mrpl46 (39S ribosomal protein L46, mitochondrial), Danio rerio

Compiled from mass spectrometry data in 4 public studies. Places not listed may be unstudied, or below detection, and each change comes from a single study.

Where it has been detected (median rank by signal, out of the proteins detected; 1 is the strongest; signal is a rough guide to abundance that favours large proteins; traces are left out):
• larval trunk: no. 1900 of 5700 (1 study)
• ventricle: no. 1800 of 5000 (1 study)
• atrium: no. 2400 of 5300 (1 study)
• liver: no. 2600 of 5200 (1 study)
• larva: no. 2800 of 6000 (1 study)